## PE 18:1_24:1

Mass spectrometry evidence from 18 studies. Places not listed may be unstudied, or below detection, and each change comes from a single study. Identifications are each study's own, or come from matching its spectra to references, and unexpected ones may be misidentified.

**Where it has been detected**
• PANC-1 cells (Homo sapiens) [2 studies]
• MIA PaCa-2 cells (Homo sapiens) [2 studies]
• basal ganglia (Mus musculus) [2 studies]
• cerebellum (Mus musculus) [2 studies]
• cerebral cortex (Mus musculus) [2 studies]
• hippocampus (Mus musculus) [2 studies]
• hypothalamus (Mus musculus) [2 studies]
• medulla (Mus musculus) [2 studies]
• midbrain (Mus musculus) [2 studies]
• olfactory bulb (Mus musculus) [2 studies]
• pons (Mus musculus) [2 studies]
• thalamus (Mus musculus) [2 studies]
• Abram cells (Canis lupus familiaris) [1 study]
• Angus cells (Canis lupus familiaris) [1 study]
• Bliley cells (Canis lupus familiaris) [1 study]
• C2 cells (Canis lupus familiaris) [1 study]
• CML10C2 cells (Canis lupus familiaris) [1 study]
• CML6M cells (Canis lupus familiaris) [1 study]
• CMT12 cells (Canis lupus familiaris) [1 study]
• CMT27 cells (Canis lupus familiaris) [1 study]
• CTAC cells (Canis lupus familiaris) [1 study]
• D17 cells (Canis lupus familiaris) [1 study]
• DH82 cells (Canis lupus familiaris) [1 study]
• Den-HSA cells (Canis lupus familiaris) [1 study]
• Gracie cells (Canis lupus familiaris) [1 study]
• HMPOS cells (Canis lupus familiaris) [1 study]
• Jones cells (Canis lupus familiaris) [1 study]
• OS24 cells (Canis lupus familiaris) [1 study]
• OSA8 cells (Canis lupus familiaris) [1 study]
• PARKS cells (Canis lupus familiaris) [1 study]
• SB cells (Canis lupus familiaris) [1 study]
• STSA-1 cells (Canis lupus familiaris) [1 study]
• Tyler1 cells (Canis lupus familiaris) [1 study]
• Tyler2 cells (Canis lupus familiaris) [1 study]
• Yamane cells (Canis lupus familiaris) [1 study]
• skeletal muscle (Danio rerio) [1 study]
• HEK293 cells (Homo sapiens) [1 study]
• iPSC-derived cardiomyocytes (Homo sapiens) [1 study]
• tongue (Homo sapiens) [1 study]
• dedifferentiated liposarcoma cells (Homo sapiens) [1 study]
• A375 cells (Homo sapiens) [1 study]
• A549 cells (Homo sapiens) [1 study]
• A549 cells (Homo sapiens with Rickettsia parkeri) [1 study]
• aortic valve (Homo sapiens) [1 study]
• RCC4 cells (Homo sapiens) [1 study]
• adrenal gland (Mus musculus) [1 study]
• brown adipose tissue (Mus musculus) [1 study]
• ear skin (Mus musculus) [1 study]
• kidney (Mus musculus) [1 study]
• skeletal muscle (Mus musculus) [1 study]
• lung airways (Mus musculus) [1 study]
• liver (Mus musculus) [1 study]
• CD8+ T cells (Mus musculus) [1 study]
• bone marrow-derived macrophages (Mus musculus) [1 study]

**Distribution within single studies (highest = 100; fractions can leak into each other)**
• Mus musculus: medulla 100, pons 75, thalamus 73, midbrain 71, down to olfactory bulb 21

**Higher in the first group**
• phosphoethanolamine (1 day) vs control medium [activated OT-I CD8+ T cells from mice expanded in culture]: 2.4-fold (n=5)
• phosphoethanolamine (3 days) vs control medium [activated OT-I CD8+ T cells from mice expanded in culture]: 3.1-fold (n=5)
• phosphoethanolamine (5 days) vs control medium [activated OT-I CD8+ T cells from mice expanded in culture]: 3.6-fold (n=5)

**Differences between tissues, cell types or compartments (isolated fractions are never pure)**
• cerebellum vs cerebral cortex, both 16 weeks old [Mus musculus]: 3.3-fold higher (n=16)
• cerebellum vs cerebral cortex [brain regions of 92-week-old wild-type C57BL/6N mice]: 1.6-fold higher (n=16)